== Polar metabolites in adult human blood plasma from a living kidney donor outcomes study (positive-mode, early-eluting reversed-phase method) ==

Blood plasma was collected from adults in a long-term outcomes study of living kidney donors and profiled by untargeted LC-MS/MS on a commercial metabolomics platform. This early-eluting positive-ion method captures hydrophilic compounds such as amino acids, small amines and short-chain acylcarnitines. The wider project looked for circulating small molecules that track measured glomerular filtration rate, which could be combined with or replace creatinine for estimating kidney function.

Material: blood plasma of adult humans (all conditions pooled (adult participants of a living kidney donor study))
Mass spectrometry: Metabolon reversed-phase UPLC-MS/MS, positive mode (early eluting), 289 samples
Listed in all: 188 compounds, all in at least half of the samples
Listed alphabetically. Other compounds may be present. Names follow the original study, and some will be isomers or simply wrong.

1-Methyl-4-imidazoleacetic acid
1-Methyl-5-imidazoleacetic acid
1-Methyladenosine
1-Methylhistidine
1-Methylinosine
1-Methylnicotinamide
1-Methyluric acid
1-Pyrroline-5-carboxylic acid
1-Ribosylimidazoleacetic acid (tentative)
2'-O-Methylcytidine
2-Acrylamidoglycolic acid
2-Aminobutyric acid
2-Aminoheptanoic acid
2-Piperidinone
2-Pyrrolidinone
3-Amino-2-piperidone
3-Aminoisobutyric acid
3-Hydroxybutyrylglycine
3-Hydroxyisovalerylcarnitine
3-Hydroxystachydrine (tentative)
3-Methoxytyrosine
3-Methylcytidine
3-Methylglutarylcarnitine
3-Ureidopropionic acid
4-Guanidinobutanoic acid
5'-Methylthioadenosine
5-(Galactosylhydroxy)lysine
5-Aminovaleric acid betaine
5-Hydroxylysine
5-Methylthioribose
7-Methylguanine
Adenine
Alanine
AMP
Arginine
Argininic acid (tentative)
Asparagine
Aspartic acid
beta-Alanine
Betaine
Betonicine
Caffeine
CAR 2:0
CAR 3:0
CAR 3:0;DC
CAR 4:0
CAR 4:0;DC
CAR 4:0;OH
CAR 5:0
CAR 5:0;DC
CAR 6:0
CAR 6:0;DC
CAR 6:0;OH
CAR 8:0;DC
CAR 8:0;OH
Carnitine
Choline
Citrulline
Creatine
Creatinine
Cystathionine
Cysteine
Cysteine-glutathione disulfide
Cysteinesulfinic acid
Cysteinylglycine disulfide
Cysteinylglycine disulfide (tentative)
Cystine
Deoxycarnitine
Dimethyl sulfone
Dimethylglycine
Ectoine
Ergothioneine
Ethyl alpha-glucopyranoside
Ethyl beta-glucopyranoside
Fructosyllysine
gamma-Glutamyl-2-aminobutyric acid
gamma-Glutamyl-epsilon-lysine
gamma-Glutamylalanine
gamma-Glutamylcitrulline (tentative)
gamma-Glutamylglutamic acid
gamma-Glutamylglutamine
gamma-Glutamylglycine
gamma-Glutamylhistidine
gamma-Glutamylisoleucine (tentative)
gamma-Glutamylleucine
gamma-Glutamyllysine
gamma-Glutamylmethionine
gamma-Glutamylserine
gamma-Glutamylthreonine
gamma-Glutamylvaline
Glutamic acid
Glutamic acid 5-methyl ester
Glutamine
Glycerol 3-phosphate
Glycerophosphocholine
Glycerophosphoethanolamine
Glycerophosphoserine (tentative)
Glycine
Glycylvaline
Guanidoacetic acid
Hercynine (tentative)
Homoarginine
Homocitrulline
Homostachydrine (tentative)
Hydroxyasparagine
Hydroxyproline
Hydroxytrimethyllysine (tentative)
Hypotaurine
Imidazolelactic acid
Imidazolepropionic acid
Indole-3-carboxaldehyde
Indoleacetylcarnitine (tentative)
Isocitric acid
Isoleucine
Kynurenine
Lanthionine
Leucine
Leucylalanine
Leucylglycine
Lysine
Methionine
Methionine sulfone
Methionine sulfoxide
N,N,N-Trimethyl-alanylproline betaine
N,N-Dimethyl-5-aminovaleric acid
N,N-Dimethylalanine
N-Acetyl-1-methylhistidine (tentative)
N-Acetylalliin
N-Acetylarginine
N-Acetylasparagine
N-Acetylaspartylglutamic acid
N-Acetylcadaverine
N-Acetylcarnosine
N-Acetylglucosamine or N-Acetylgalactosamine
N-Acetylglucosaminylasparagine
N-Acetylglutamic acid
N-Acetylhistidine
N-Acetylisoputreanine
N-Acetylneuraminic acid
N-Acetylproline
N-Acetylputrescine
N-Carbamoylalanine
N-Methylproline
N1-Acetylspermidine or N8-Acetylspermidine
N1-Methyl-4-pyridone-3-carboxamide
N2,N2-Dimethylguanosine
N2-Acetyl-N6,N6-dimethyllysine
N2-Acetyl-N6-methyllysine
N6,N6,N6-Trimethyllysine
N6,N6-Dimethyllysine
N6-Carboxymethyllysine
N6-Methyladenosine
N6-Methyllysine
Nicotinamide
Ornithine
Phenylacetylcarnitine
Phenylalanine
Phosphate
Pimeloylcarnitine or 3-Methyladipoylcarnitine
Pipecolic acid
Proline
Prolylglycine
Prolylhydroxyproline
Pyridoxal
Pyroglutamine (tentative)
S-Allylcysteine
S-Methylcysteine sulfoxide
S-Sulfocysteine
Sarcosine
Serine
Serotonin
Spermidine
Spermine
Stachydrine
Succinylcarnitine
Taurine
Theobromine
Thioproline
Threonine
Tiglylcarnitine
Trigonelline
Trimethylamine N-oxide
Tryptophan
Tryptophan betaine
Tyrosine
Urea
Urocanic acid
Valine

The list is not ordered by amount. Alongside amino acids and short-chain acylcarnitines, it contains compounds that are largely cleared by the kidney, such as creatinine, modified nucleosides (N2,N2-dimethylguanosine, 1-methyladenosine) and N-acetylated amino acids. Diet-derived molecules such as caffeine, theobromine, trigonelline, stachydrine and ergothioneine are also present, as expected in free-living people.